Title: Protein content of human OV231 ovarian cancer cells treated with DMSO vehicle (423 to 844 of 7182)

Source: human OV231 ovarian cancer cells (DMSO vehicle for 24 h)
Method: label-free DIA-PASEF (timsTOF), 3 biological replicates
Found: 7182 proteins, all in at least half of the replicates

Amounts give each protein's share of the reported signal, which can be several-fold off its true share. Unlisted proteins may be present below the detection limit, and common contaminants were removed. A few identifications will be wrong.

Rank,Symbol,Protein id,Description,Share (ppm)
423,SDHB,P21912,"Succinate dehydrogenase [ubiquinone] iron-sulfur subunit, mitochondrial",470
424,SRP9,P49458,Signal recognition particle 9 kDa protein,470
425,EFTUD2,Q15029,116 kDa U5 small nuclear ribonucleoprotein component,470
426,ASPH,Q12797,Aspartyl/asparaginyl beta-hydroxylase,470
427,LDHA,P00338,L-lactate dehydrogenase A chain,470
428,MT-CO2,P00403,Cytochrome c oxidase subunit 2,470
429,DDX39A,O00148,ATP-dependent RNA helicase DDX39A,470
430,TAF15,Q92804,TATA-binding protein-associated factor 2N,470
431,EBP,Q15125,"3-beta-hydroxysteroid-Delta(8),Delta(7)-isomerase",460
432,CBX1,P83916,Chromobox protein homolog 1,460
433,PGAM5,Q96HS1,"Serine/threonine-protein phosphatase PGAM5, mitochondrial",460
434,DEK,P35659,Protein DEK,460
435,NPTN,Q9Y639,Neuroplastin,460
436,IMMT,Q16891,MICOS complex subunit MIC60,460
437,ATP5PD,O75947,"ATP synthase peripheral stalk subunit d, mitochondrial",460
438,KPNB1,Q14974,Importin subunit beta-1,460
439,IDH3B,O43837,"Isocitrate dehydrogenase [NAD] subunit beta, mitochondrial",460
440,U2AF1,Q01081,Splicing factor U2AF 35 kDa subunit,460
441,CBX5,P45973,Chromobox protein homolog 5,460
442,NOP56,O00567,Nucleolar protein 56,460
443,CCT6A,P40227,T-complex protein 1 subunit zeta,450
444,COX7B,P24311,"Cytochrome c oxidase subunit 7B, mitochondrial",450
445,RPL31,P62899,Large ribosomal subunit protein eL31,450
446,MCM6,Q14566,DNA replication licensing factor MCM6,450
447,NUP155,O75694,Nuclear pore complex protein Nup155,450
448,NDUFS1,P28331,"NADH-ubiquinone oxidoreductase 75 kDa subunit, mitochondrial",450
449,DHX15,O43143,ATP-dependent RNA helicase DHX15,450
450,RBM4,Q9BWF3,RNA-binding protein 4,450
451,TKT,P29401,Transketolase,450
452,HSPA1A/HSPA1B,P0DMV8,Heat shock 70 kDa protein 1A,450
453,NDUFB10,O96000,NADH dehydrogenase [ubiquinone] 1 beta subcomplex subunit 10,450
454,TOP2A,P11388,DNA topoisomerase 2-alpha,450
455,UTP15,Q8TED0,U3 small nucleolar RNA-associated protein 15 homolog,450
456,SSR1,P43307,Translocon-associated protein subunit alpha,450
457,MGST3,O14880,"Glutathione S-transferase 3, mitochondrial",450
458,NOL11,Q9H8H0,Nucleolar protein 11,450
459,KPNA2,P52292,Importin subunit alpha-1,450
460,NOC4L,Q9BVI4,Nucleolar complex protein 4 homolog,440
461,RPS26,P62854,Small ribosomal subunit protein eS26,440
462,NUDT21,O43809,Cleavage and polyadenylation specificity factor subunit 5,440
463,RPL13,P26373,Large ribosomal subunit protein eL13,440
464,RPL18,Q07020,Large ribosomal subunit protein eL18,440
465,ADAR,P55265,Double-stranded RNA-specific adenosine deaminase,440
466,RPL28,P46779,Large ribosomal subunit protein eL28,440
467,UTP4,Q969X6,U3 small nucleolar RNA-associated protein 4 homolog,440
468,TMEM109,Q9BVC6,Voltage-gated monoatomic cation channel TMEM109,440
469,ANXA7,P20073,Annexin A7,440
470,PLEC,Q15149,Plectin,440
471,NDUFC2,O95298,NADH dehydrogenase [ubiquinone] 1 subunit C2,440
472,MRPS28,Q9Y2Q9,Small ribosomal subunit protein bS1m,440
473,EIF4A1,P60842,Eukaryotic initiation factor 4A-I,440
474,DARS1,P14868,"Aspartate--tRNA ligase, cytoplasmic",440
475,EPRS1,P07814,Bifunctional glutamate/proline--tRNA ligase,440
476,YWHAZ,P63104,14-3-3 protein zeta/delta,430
477,DDX47,Q9H0S4,Probable ATP-dependent RNA helicase DDX47,430
478,TOMM70,O94826,Mitochondrial import receptor subunit TOM70,430
479,FUBP3,Q96I24,Far upstream element-binding protein 3,430
480,MRPL27,Q9P0M9,Large ribosomal subunit protein bL27m,430
481,HNRNPF,P52597,Heterogeneous nuclear ribonucleoprotein F,430
482,MRPL12,P52815,Large ribosomal subunit protein bL12m,430
483,TUBA4A,P68366,Tubulin alpha-4A chain,430
484,PRKDC,P78527,DNA-dependent protein kinase catalytic subunit,430
485,SAP18,O00422,Histone deacetylase complex subunit SAP18,430
486,CCT2,P78371,T-complex protein 1 subunit beta,430
487,RPS17,P08708,Small ribosomal subunit protein eS17,430
488,BRIX1,Q8TDN6,Ribosome biogenesis protein BRX1 homolog,430
489,SEC22B,O75396,Vesicle-trafficking protein SEC22b,430
490,ATP5ME,P56385,"ATP synthase F(0) complex subunit e, mitochondrial",430
491,SF3B4,Q15427,Splicing factor 3B subunit 4,430
492,FASN,P49327,Fatty acid synthase,430
493,HACD3,Q9P035,Very-long-chain (3R)-3-hydroxyacyl-CoA dehydratase 3,420
494,ECI1,P42126,"Enoyl-CoA delta isomerase 1, mitochondrial",420
495,TOMM40,O96008,Mitochondrial import receptor subunit TOM40 homolog,420
496,LARP4,Q71RC2,La-related protein 4,420
497,RBM25,P49756,RNA-binding protein 25,420
498,NDUFA8,P51970,NADH dehydrogenase [ubiquinone] 1 alpha subcomplex subunit 8,420
499,MRPL37,Q9BZE1,Large ribosomal subunit protein mL37,420
500,SLC25A13,Q9UJS0,"Electrogenic aspartate/glutamate antiporter SLC25A13, mitochondrial",420
501,ATP5PB,P24539,"ATP synthase peripheral stalk subunit b, mitochondrial",420
502,STT3A,P46977,Dolichyl-diphosphooligosaccharide--protein glycosyltransferase subunit STT3A,420
503,NDUFB5,O43674,"NADH dehydrogenase [ubiquinone] 1 beta subcomplex subunit 5, mitochondrial",420
504,TMEM33,P57088,Transmembrane protein 33,420
505,SNU13,P55769,NHP2-like protein 1,420
506,VAPB,O95292,Vesicle-associated membrane protein-associated protein B/C,420
507,HDLBP,Q00341,Vigilin,420
508,UNG,P13051,Uracil-DNA glycosylase,420
509,EEF1G,P26641,Elongation factor 1-gamma,420
510,DHCR24,Q15392,Delta(24)-sterol reductase,410
511,AHCYL1,O43865,S-adenosylhomocysteine hydrolase-like protein 1,410
512,UQCRFS1,P47985,"Cytochrome b-c1 complex subunit Rieske, mitochondrial",410
513,ATP5PF,P18859,"ATP synthase peripheral stalk subunit F6, mitochondrial",410
514,YARS2,Q9Y2Z4,"Tyrosine--tRNA ligase, mitochondrial",410
515,TPM2,P07951,Tropomyosin beta chain,410
516,UBTF,P17480,Nucleolar transcription factor 1,410
517,TIMM50,Q3ZCQ8,Mitochondrial import inner membrane translocase subunit TIM50,410
518,TXNDC12,O95881,Thioredoxin domain-containing protein 12,410
519,MPHOSPH10,O00566,U3 small nucleolar ribonucleoprotein protein MPP10,410
520,HMGB1,P09429,High mobility group protein B1,410
521,ERH,P84090,Enhancer of rudimentary homolog,400
522,ARHGEF18,Q6ZSZ5,Rho guanine nucleotide exchange factor 18,400
523,IARS1,P41252,"Isoleucine--tRNA ligase, cytoplasmic",400
524,CBX3,Q13185,Chromobox protein homolog 3,400
525,LETM1,O95202,Mitochondrial proton/calcium exchanger protein,400
526,NCLN,Q969V3,BOS complex subunit NCLN,400
527,RPA3,P35244,Replication protein A 14 kDa subunit,400
528,GNB1,P62873,Guanine nucleotide-binding protein G(I)/G(S)/G(T) subunit beta-1,400
529,SURF4,O15260,Surfeit locus protein 4,400
530,NAT10,Q9H0A0,RNA cytidine acetyltransferase,400
531,MYBBP1A,Q9BQG0,Myb-binding protein 1A,400
532,CFAP45,Q9UL16,Cilia- and flagella-associated protein 45,400
533,KTN1,Q86UP2,Kinectin,400
534,PITRM1,Q5JRX3,"Presequence protease, mitochondrial",400
535,ARL8B,Q9NVJ2,ADP-ribosylation factor-like protein 8B,400
536,EMC1,Q8N766,ER membrane protein complex subunit 1,400
537,NDUFA2,O43678,NADH dehydrogenase [ubiquinone] 1 alpha subcomplex subunit 2,400
538,IARS2,Q9NSE4,"Isoleucine--tRNA ligase, mitochondrial",400
539,NUP98,P52948,Nuclear pore complex protein Nup98-Nup96,390
540,NIPSNAP1,Q9BPW8,Protein NipSnap homolog 1,390
541,TMEM163,Q8TC26,Transmembrane protein 163,390
542,HK1,P19367,Hexokinase-1,390
543,SCARB2,Q14108,Lysosome membrane protein 2,390
544,MRPS2,Q9Y399,Small ribosomal subunit protein uS2m,390
545,MESD,Q14696,LRP chaperone MESD,390
546,ARL8A,Q96BM9,ADP-ribosylation factor-like protein 8A,390
547,APMAP,Q9HDC9,Adipocyte plasma membrane-associated protein,390
548,TARDBP,Q13148,TAR DNA-binding protein 43,390
549,SON,P18583,Protein SON,390
550,ME2,P23368,"NAD-dependent malic enzyme, mitochondrial",390
551,HADH,Q16836,"Hydroxyacyl-coenzyme A dehydrogenase, mitochondrial",390
552,MCM4,P33991,DNA replication licensing factor MCM4,380
553,ATP1B3,P54709,Sodium/potassium-transporting ATPase subunit beta-3,380
554,COX7C,P15954,"Cytochrome c oxidase subunit 7C, mitochondrial",380
555,RPS24,P62847,Small ribosomal subunit protein eS24,380
556,AKR1C3,P42330,Aldo-keto reductase family 1 member C3,380
557,CCT7,Q99832,T-complex protein 1 subunit eta,380
558,PCBP2,Q15366,Poly(rC)-binding protein 2,380
559,TOMM20,Q15388,Mitochondrial import receptor subunit TOM20 homolog,380
560,TOP1,P11387,DNA topoisomerase 1,380
561,LRPAP1,P30533,Alpha-2-macroglobulin receptor-associated protein,380
562,NDUFV1,P49821,"NADH dehydrogenase [ubiquinone] flavoprotein 1, mitochondrial",380
563,MRPL47,Q9HD33,Large ribosomal subunit protein uL29m,380
564,MT-ATP8,P03928,ATP synthase F(0) complex subunit 8,380
565,NUP62,P37198,Nuclear pore glycoprotein p62,380
566,ERP44,Q9BS26,Endoplasmic reticulum resident protein 44,370
567,WDR46,O15213,WD repeat-containing protein 46,370
568,RAP2B,P61225,Ras-related protein Rap-2b,370
569,NDUFS7,O75251,"NADH dehydrogenase [ubiquinone] iron-sulfur protein 7, mitochondrial",370
570,CLPTM1L,Q96KA5,Lipid scramblase CLPTM1L,370
571,ABCF2,Q9UG63,ATP-binding cassette sub-family F member 2,370
572,RRP12,Q5JTH9,RRP12-like protein,370
573,ATAD3B,Q5T9A4,ATPase family AAA domain-containing protein 3B,370
574,GBA1,P04062,Lysosomal acid glucosylceramidase,370
575,RRP1,P56182,Ribosomal RNA processing protein 1 homolog A,370
576,DDX27,Q96GQ7,Probable ATP-dependent RNA helicase DDX27,370
577,TFB1M,Q8WVM0,"Dimethyladenosine transferase 1, mitochondrial",370
578,SNRNP40,Q96DI7,U5 small nuclear ribonucleoprotein 40 kDa protein,370
579,ATAD1,Q8NBU5,Outer mitochondrial transmembrane helix translocase,370
580,TFAM,Q00059,"Transcription factor A, mitochondrial",370
581,NDUFA10,O95299,"NADH dehydrogenase [ubiquinone] 1 alpha subcomplex subunit 10, mitochondrial",370
582,RPL19,P84098,Large ribosomal subunit protein eL19,370
583,DNAJB11,Q9UBS4,DnaJ homolog subfamily B member 11,370
584,SNRPA,P09012,U1 small nuclear ribonucleoprotein A,370
585,HSD17B10,Q99714,3-hydroxyacyl-CoA dehydrogenase type-2,360
586,SLC25A1,P53007,"Tricarboxylate transport protein, mitochondrial",360
587,RPL22L1,Q6P5R6,Ribosomal protein eL22-like,360
588,RPS29,P62273,Small ribosomal subunit protein uS14,360
589,FKBP10,Q96AY3,Peptidyl-prolyl cis-trans isomerase FKBP10,360
590,PPA1,Q15181,Inorganic pyrophosphatase,360
591,SMU1,Q2TAY7,WD40 repeat-containing protein SMU1,360
592,ATP5MG,O75964,"ATP synthase F(0) complex subunit g, mitochondrial",360
593,CLPP,Q16740,"ATP-dependent Clp protease proteolytic subunit, mitochondrial",360
594,RALY,Q9UKM9,RNA-binding protein Raly,360
595,ACAD9,Q9H845,"Complex I assembly factor ACAD9, mitochondrial",360
596,IDH1,O75874,Isocitrate dehydrogenase [NADP] cytoplasmic,360
597,HMGA2,P52926,High mobility group protein HMGI-C,360
598,CAPZA1,P52907,F-actin-capping protein subunit alpha-1,350
599,COLGALT1,Q8NBJ5,Procollagen galactosyltransferase 1,350
600,RTCB,Q9Y3I0,RNA-splicing ligase RtcB homolog,350
601,HSD17B12,Q53GQ0,Very-long-chain 3-oxoacyl-CoA reductase,350
602,COPB2,P35606,Coatomer subunit beta',350
603,BOP1,Q14137,Ribosome biogenesis protein BOP1,350
604,NNT,Q13423,"NAD(P) transhydrogenase, mitochondrial",350
605,DST,Q03001,Dystonin,350
606,NDUFS2,O75306,"NADH dehydrogenase [ubiquinone] iron-sulfur protein 2, mitochondrial",350
607,MCM7,P33993,DNA replication licensing factor MCM7,350
608,NOP58,Q9Y2X3,Nucleolar protein 58,350
609,PMPCB,O75439,Mitochondrial-processing peptidase subunit beta,350
610,RBM15,Q96T37,RNA-binding protein 15,350
611,ALDH1B1,P30837,"Aldehyde dehydrogenase X, mitochondrial",350
612,DKC1,O60832,H/ACA ribonucleoprotein complex subunit DKC1,350
613,PRXL2A,Q9BRX8,Peroxiredoxin-like 2A,350
614,TFAP4,Q01664,Transcription factor AP-4,350
615,LBR,Q14739,Delta(14)-sterol reductase LBR,350
616,SNRPD1,P62314,Small nuclear ribonucleoprotein Sm D1,350
617,SEC61A1,P61619,Protein transport protein Sec61 subunit alpha isoform 1,350
618,CCT5,P48643,T-complex protein 1 subunit epsilon,350
619,YWHAQ,P27348,14-3-3 protein theta,350
620,COX6A1,P12074,"Cytochrome c oxidase subunit 6A1, mitochondrial",340
621,PFN1,P07737,Profilin-1,340
622,CCDC86,Q9H6F5,Coiled-coil domain-containing protein 86,340
623,MRPL13,Q9BYD1,Large ribosomal subunit protein uL13m,340
624,SZT2,Q5T011,KICSTOR complex protein SZT2,340
625,CSNK2A1,P68400,Casein kinase II subunit alpha,340
626,ALG1,Q9BT22,Chitobiosyldiphosphodolichol beta-mannosyltransferase,340
627,PRDX2,P32119,Peroxiredoxin-2,340
628,TOP2B,Q02880,DNA topoisomerase 2-beta,340
629,NIFK,Q9BYG3,MKI67 FHA domain-interacting nucleolar phosphoprotein,340
630,ANXA11,P50995,Annexin A11,340
631,RANBP1,P43487,Ran-specific GTPase-activating protein,340
632,GTPBP4,Q9BZE4,GTP-binding protein 4,340
633,MRPL50,Q8N5N7,Large ribosomal subunit protein mL50,340
634,RPL11,P62913,Large ribosomal subunit protein uL5,340
635,SACM1L,Q9NTJ5,Phosphatidylinositol-3-phosphatase SAC1,340
636,GPD2,P43304,"Glycerol-3-phosphate dehydrogenase, mitochondrial",340
637,TMCO1,Q9UM00,Calcium load-activated calcium channel,340
638,NDUFAF2,Q8N183,NADH dehydrogenase [ubiquinone] 1 alpha subcomplex assembly factor 2,340
639,MRPL38,Q96DV4,Large ribosomal subunit protein mL38,340
640,GTPBP3,Q969Y2,"5-taurinomethyluridine-[tRNA] synthase subunit GTPB3, mitochondrial",330
641,RRS1,Q15050,Ribosome biogenesis regulatory protein homolog,330
642,PNN,Q9H307,Pinin,330
643,SLC25A22,Q9H936,Mitochondrial glutamate carrier 1,330
644,APP,P05067,Amyloid-beta precursor protein,330
645,TPT1,P13693,Translationally-controlled tumor protein,330
646,STX4,Q12846,Syntaxin-4,330
647,SRRM2,Q9UQ35,Serine/arginine repetitive matrix protein 2,330
648,TM9SF3,Q9HD45,Transmembrane 9 superfamily member 3,330
649,SRPRB,Q9Y5M8,Signal recognition particle receptor subunit beta,330
650,PGD,P52209,"6-phosphogluconate dehydrogenase, decarboxylating",330
651,PHGDH,O43175,D-3-phosphoglycerate dehydrogenase,330
652,YME1L1,Q96TA2,ATP-dependent zinc metalloprotease YME1L1,330
653,WDR12,Q9GZL7,Ribosome biogenesis protein WDR12,330
654,AK3,Q9UIJ7,"GTP:AMP phosphotransferase AK3, mitochondrial",330
655,SYNM,O15061,Synemin,330
656,DDX50,Q9BQ39,ATP-dependent RNA helicase DDX50,330
657,CYB5R1,Q9UHQ9,NADH-cytochrome b5 reductase 1,330
658,MRPS22,P82650,Small ribosomal subunit protein mS22,330
659,CLPTM1,O96005,Putative lipid scramblase CLPTM1,330
660,PSMA7,O14818,Proteasome subunit alpha type-7,330
661,GTF2I,P78347,General transcription factor II-I,320
662,GSR,P00390,"Glutathione reductase, mitochondrial",320
663,RRBP1,Q9P2E9,Ribosome-binding protein 1,320
664,DDX23,Q9BUQ8,Probable ATP-dependent RNA helicase DDX23,320
665,RUVBL1,Q9Y265,RuvB-like 1,320
666,DBN1,Q16643,Drebrin,320
667,AFG3L2,Q9Y4W6,Mitochondrial inner membrane m-AAA protease component AFG3L2,320
668,PACSIN1,Q9BY11,Protein kinase C and casein kinase substrate in neurons protein 1,320
669,ANP32B,Q92688,Acidic leucine-rich nuclear phosphoprotein 32 family member B,320
670,CEPT1,Q9Y6K0,Choline/ethanolaminephosphotransferase 1,320
671,GLO1,Q04760,Lactoylglutathione lyase,320
672,MRPS35,P82673,Small ribosomal subunit protein mS35,320
673,RRP9,O43818,U3 small nucleolar RNA-interacting protein 2,320
674,DNTTIP2,Q5QJE6,Deoxynucleotidyltransferase terminal-interacting protein 2,320
675,NUMA1,Q14980,Nuclear mitotic apparatus protein 1,320
676,RAB10,P61026,Ras-related protein Rab-10,320
677,LPCAT1,Q8NF37,Lysophosphatidylcholine acyltransferase 1,320
678,TIAL1,Q01085,Nucleolysin TIAR,320
679,GATD3,P0DPI2,"Glutamine amidotransferase-like class 1 domain-containing protein 3, mitochondrial",320
680,FKBP8,Q14318,Peptidyl-prolyl cis-trans isomerase FKBP8,320
681,WDR36,Q8NI36,WD repeat-containing protein 36,320
682,KARS1,Q15046,Lysine--tRNA ligase,320
683,NAP1L1,P55209,Nucleosome assembly protein 1-like 1,320
684,PPP2R1A,P30153,Serine/threonine-protein phosphatase 2A 65 kDa regulatory subunit A alpha isoform,320
685,AGPS,O00116,"Alkyldihydroxyacetonephosphate synthase, peroxisomal",310
686,COX7A2L,O14548,"Cytochrome c oxidase subunit 7A2-like, mitochondrial",310
687,CSTB,P04080,Cystatin-B,310
688,NUDC,Q9Y266,Nuclear migration protein nudC,310
689,TM9SF2,Q99805,Transmembrane 9 superfamily member 2,310
690,RPL7L1,Q6DKI1,Ribosomal protein uL30-like,310
691,HDGF,P51858,Hepatoma-derived growth factor,310
692,CHERP,Q8IWX8,Calcium homeostasis endoplasmic reticulum protein,310
693,UBE2L3,P68036,Ubiquitin-conjugating enzyme E2 L3,310
694,ARL6IP5,O75915,PRA1 family protein 3,310
695,CCT3,P49368,T-complex protein 1 subunit gamma,310
696,MCM5,P33992,DNA replication licensing factor MCM5,310
697,RPS19,P39019,Small ribosomal subunit protein eS19,310
698,NUP93,Q8N1F7,Nuclear pore complex protein Nup93,310
699,MRPL17,Q9NRX2,Large ribosomal subunit protein bL17m,310
700,MRPL3,P09001,Large ribosomal subunit protein uL3m,310
701,TSFM,P43897,"Elongation factor Ts, mitochondrial",310
702,RBM14,Q96PK6,RNA-binding protein 14,310
703,ECI2,O75521,Enoyl-CoA delta isomerase 2,310
704,STMN1,P16949,Stathmin,310
705,RPL36A,P83881,Large ribosomal subunit protein eL42,310
706,TIMM10,P62072,Mitochondrial import inner membrane translocase subunit Tim10,310
707,RAC1,P63000,Ras-related C3 botulinum toxin substrate 1,310
708,BAX,Q07812,Apoptosis regulator BAX,310
709,PUM2,Q8TB72,Pumilio homolog 2,310
710,NDUFB4,O95168,NADH dehydrogenase [ubiquinone] 1 beta subcomplex subunit 4,310
711,PRMT9,Q6P2P2,Protein arginine N-methyltransferase 9,310
712,NME3,Q13232,Nucleoside diphosphate kinase 3,300
713,SET,Q01105,Protein SET,300
714,SNRPA1,P09661,U2 small nuclear ribonucleoprotein A',300
715,TAP2,Q03519,Antigen peptide transporter 2,300
716,B2M,P61769,Beta-2-microglobulin,300
717,SARNP,P82979,SAP domain-containing ribonucleoprotein,300
718,ANP32A,P39687,Acidic leucine-rich nuclear phosphoprotein 32 family member A,300
719,SSB,P05455,Lupus La protein,300
720,ARG2,P78540,"Arginase-2, mitochondrial",300
721,NCOA5,Q9HCD5,Nuclear receptor coactivator 5,300
722,COX7A2,P14406,"Cytochrome c oxidase subunit 7A2, mitochondrial",300
723,DHX30,Q7L2E3,ATP-dependent RNA helicase DHX30,300
724,MTX1,Q13505,Metaxin-1,300
725,OXA1L,Q15070,Mitochondrial inner membrane protein OXA1L,300
726,PRPF4,O43172,U4/U6 small nuclear ribonucleoprotein Prp4,300
727,NDUFB9,Q9Y6M9,NADH dehydrogenase [ubiquinone] 1 beta subcomplex subunit 9,300
728,CAPN1,P07384,Calpain-1 catalytic subunit,300
729,OXCT1,P55809,"Succinyl-CoA:3-ketoacid coenzyme A transferase 1, mitochondrial",300
730,FDFT1,P37268,Squalene synthase,300
731,RAB8A,P61006,Ras-related protein Rab-8A,300
732,SRRT,Q9BXP5,Serrate RNA effector molecule homolog,300
733,ACSL1,P33121,Long-chain-fatty-acid--CoA ligase 1,300
734,RAB21,Q9UL25,Ras-related protein Rab-21,300
735,ARGLU1,Q9NWB6,Arginine and glutamate-rich protein 1,300
736,HSDL2,Q6YN16,Hydroxysteroid dehydrogenase-like protein 2,300
737,MAZ,P56270,Myc-associated zinc finger protein,300
738,FAF2,Q96CS3,FAS-associated factor 2,290
739,NIP7,Q9Y221,60S ribosome subunit biogenesis protein NIP7 homolog,290
740,SMPD4,Q9NXE4,Sphingomyelin phosphodiesterase 4,290
741,TCP1,P17987,T-complex protein 1 subunit alpha,290
742,GRPEL1,Q9HAV7,"GrpE protein homolog 1, mitochondrial",290
743,UTP18,Q9Y5J1,U3 small nucleolar RNA-associated protein 18 homolog,290
744,RDH11,Q8TC12,Retinol dehydrogenase 11,290
745,KIF21B,O75037,Kinesin-like protein KIF21B,290
746,MUC16,Q8WXI7,Mucin-16,290
747,CCT4,P50991,T-complex protein 1 subunit delta,290
748,PDHX,O00330,"Pyruvate dehydrogenase protein X component, mitochondrial",290
749,SKP1,P63208,S-phase kinase-associated protein 1,290
750,MAP4,P27816,Microtubule-associated protein 4,290
751,ATP1A2,P50993,Sodium/potassium-transporting ATPase subunit alpha-2,290
752,OPA1,O60313,"Dynamin-like GTPase OPA1, mitochondrial",290
753,PGAM1,P18669,Phosphoglycerate mutase 1,290
754,OGDH,Q02218,2-oxoglutarate dehydrogenase complex component E1,290
755,RSL24D1,Q9UHA3,Probable ribosome biogenesis protein RLP24,290
756,LEMD3,Q9Y2U8,Inner nuclear membrane protein Man1,290
757,RING1,Q06587,E3 ubiquitin-protein ligase RING1,290
758,WDR3,Q9UNX4,WD repeat-containing protein 3,290
759,TMED7,Q9Y3B3,Transmembrane emp24 domain-containing protein 7,290
760,DLAT,P10515,"Dihydrolipoyllysine-residue acetyltransferase component of pyruvate dehydrogenase complex, mitochondrial",290
761,DAZAP1,Q96EP5,DAZ-associated protein 1,290
762,LAMP1,P11279,Lysosome-associated membrane glycoprotein 1,290
763,CACYBP,Q9HB71,Calcyclin-binding protein,290
764,SEC63,Q9UGP8,Translocation protein SEC63 homolog,280
765,TMEM205,Q6UW68,Transmembrane protein 205,280
766,SLC2A1,P11166,"Solute carrier family 2, facilitated glucose transporter member 1",280
767,G3BP1,Q13283,Ras GTPase-activating protein-binding protein 1,280
768,PES1,O00541,Pescadillo homolog,280
769,IDH3G,P51553,"Isocitrate dehydrogenase [NAD] subunit gamma, mitochondrial",280
770,KGD4,P82909,Alpha-ketoglutarate dehydrogenase component 4,280
771,TBRG4,Q969Z0,FAST kinase domain-containing protein 4,280
772,ETFB,P38117,Electron transfer flavoprotein subunit beta,280
773,DNAJA2,O60884,DnaJ homolog subfamily A member 2,280
774,TXN,P10599,Thioredoxin,280
775,MPDU1,O75352,Mannose-P-dolichol utilization defect 1 protein,280
776,SNRPB2,P08579,U2 small nuclear ribonucleoprotein B'',280
777,SCCPDH,Q8NBX0,Saccharopine dehydrogenase-like oxidoreductase,280
778,AIMP2,Q13155,Aminoacyl tRNA synthase complex-interacting multifunctional protein 2,280
779,TSPAN6,O43657,Tetraspanin-6,280
780,SAR1A,Q9NR31,Small COPII coat GTPase SAR1A,280
781,ATP6V1B2,P21281,"V-type proton ATPase subunit B, brain isoform",280
782,NOP16,Q9Y3C1,Nucleolar protein 16,280
783,MRPL53,Q96EL3,Large ribosomal subunit protein mL53,280
784,PSMD6,Q15008,26S proteasome non-ATPase regulatory subunit 6,280
785,TOR1AIP2,Q8NFQ8,Torsin-1A-interacting protein 2,280
786,P4HA1,P13674,Prolyl 4-hydroxylase subunit alpha-1,280
787,TRIM28,Q13263,Transcription intermediary factor 1-beta,280
788,PDCD6,O75340,Programmed cell death protein 6,280
789,NUP205,Q92621,Nuclear pore complex protein Nup205,280
790,CTR9,Q6PD62,RNA polymerase-associated protein CTR9 homolog,280
791,SCFD2,Q8WU76,Sec1 family domain-containing protein 2,270
792,ACTBL2,Q562R1,Beta-actin-like protein 2,270
793,S100A13,Q99584,Protein S100-A13,270
794,NHP2,Q9NX24,H/ACA ribonucleoprotein complex subunit 2,270
795,MPZL1,O95297,Myelin protein zero-like protein 1,270
796,LUC7L3,O95232,Luc7-like protein 3,270
797,NDUFA5,Q16718,NADH dehydrogenase [ubiquinone] 1 alpha subcomplex subunit 5,270
798,PRPF6,O94906,Pre-mRNA-processing factor 6,270
799,DDX24,Q9GZR7,ATP-dependent RNA helicase DDX24,270
800,NEFH,P12036,Neurofilament heavy polypeptide,270
801,RPL34,P49207,Large ribosomal subunit protein eL34,270
802,MTCH1,Q9NZJ7,Mitochondrial carrier homolog 1,270
803,SRI,P30626,Sorcin,270
804,HEATR1,Q9H583,HEAT repeat-containing protein 1,270
805,POTEI,P0CG38,POTE ankyrin domain family member I,270
806,SRSF10,O75494,Serine/arginine-rich splicing factor 10,270
807,PAFAH1B2,P68402,Platelet-activating factor acetylhydrolase IB subunit alpha2,270
808,SEH1L,Q96EE3,Nucleoporin SEH1,270
809,CISD2,Q8N5K1,CDGSH iron-sulfur domain-containing protein 2,270
810,VAT1,Q99536,Synaptic vesicle membrane protein VAT-1 homolog,270
811,RAB5C,P51148,Ras-related protein Rab-5C,270
812,ARF1,P84077,ADP-ribosylation factor 1,270
813,RPS21,P63220,Small ribosomal subunit protein eS21,270
814,KRT8,P05787,"Keratin, type II cytoskeletal 8",270
815,RAB4A,P20338,Ras-related protein Rab-4A,270
816,ERO1A,Q96HE7,ERO1-like protein alpha,270
817,GET3,O43681,ATPase GET3,270
818,CHD4,Q14839,Chromodomain-helicase-DNA-binding protein 4,270
819,DYNC2H1,Q8NCM8,Cytoplasmic dynein 2 heavy chain 1,270
820,SCFD1,Q8WVM8,Sec1 family domain-containing protein 1,260
821,TMEM11,P17152,"Transmembrane protein 11, mitochondrial",260
822,LAP3,P28838,Cytosol aminopeptidase,260
823,FLNA,P21333,Filamin-A,260
824,UQCRB,P14927,Cytochrome b-c1 complex subunit 7,260
825,ABHD12,Q8N2K0,Lysophosphatidylserine lipase ABHD12,260
826,ATP5F1D,P30049,"ATP synthase F(1) complex subunit delta, mitochondrial",260
827,ACOT2,P49753,"Acyl-coenzyme A thioesterase 2, mitochondrial",260
828,RBM28,Q9NW13,RNA-binding protein 28,260
829,TMEM167A,Q8TBQ9,Protein kish-A,260
830,ATL3,Q6DD88,Atlastin-3,260
831,TBL3,Q12788,Transducin beta-like protein 3,260
832,SPCS3,P61009,Signal peptidase complex subunit 3,260
833,MRPS23,Q9Y3D9,Small ribosomal subunit protein mS23,260
834,GPI,P06744,Glucose-6-phosphate isomerase,260
835,SGPL1,O95470,Sphingosine-1-phosphate lyase 1,260
836,PAICS,P22234,Bifunctional phosphoribosylaminoimidazole carboxylase/phosphoribosylaminoimidazole succinocarboxamide synthetase,260
837,CPOX,P36551,"Oxygen-dependent coproporphyrinogen-III oxidase, mitochondrial",260
838,DDX1,Q92499,ATP-dependent RNA helicase DDX1,260
839,RPL37A,P61513,Large ribosomal subunit protein eL43,260
840,PCYOX1,Q9UHG3,Prenylcysteine oxidase 1,260
841,ALCAM,Q13740,CD166 antigen,260
842,NVL,O15381,Nuclear valosin-containing protein-like,260
843,BPNT2,Q9NX62,"Golgi-resident adenosine 3',5'-bisphosphate 3'-phosphatase",260
844,CSE1L,P55060,Exportin-2,260